== Chlamydomonas reinhardtii CHLRE_13g567363v5 (Uncharacterized protein) ==

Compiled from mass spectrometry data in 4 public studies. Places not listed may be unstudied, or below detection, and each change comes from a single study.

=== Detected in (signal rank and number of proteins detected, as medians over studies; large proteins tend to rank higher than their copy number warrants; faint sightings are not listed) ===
- cultured cells — no. 4100 of 9200 (2 studies, 2800 to 5500)

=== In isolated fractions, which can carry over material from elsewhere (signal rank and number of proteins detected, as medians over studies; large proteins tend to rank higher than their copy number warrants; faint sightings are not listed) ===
- cultured cells, cilia — no. 170 of 820 (1 study)
- cilia — no. 240 of 1100 (1 study)